## PEX11B – Uncharacterized protein in Gallus gallus [A0A3Q2UPM7]

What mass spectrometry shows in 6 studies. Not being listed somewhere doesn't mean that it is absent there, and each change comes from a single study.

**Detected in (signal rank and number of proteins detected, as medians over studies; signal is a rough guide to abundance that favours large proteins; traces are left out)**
- brain	no. 3000 of 6300 (1 study)
- DT40 cells	no. 2500 of 4100 (1 study)
- chondrogenic micromass culture	no. 3000 of 5900 (1 study)
- liver	no. 3100 of 5300 (1 study)
- midbrain	no. 3900 of 5800 (1 study)

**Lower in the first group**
- chondrogenic micromass cultures from chicken embryonic limb bud chondroprogenitor cells | day 6 vs day 1 of chondrogenic culture | 2.3× (n=3)

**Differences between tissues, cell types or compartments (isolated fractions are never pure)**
- Gallus gallus embryo cells | migrasomes (collagen) vs cell body | 3× higher (n=3)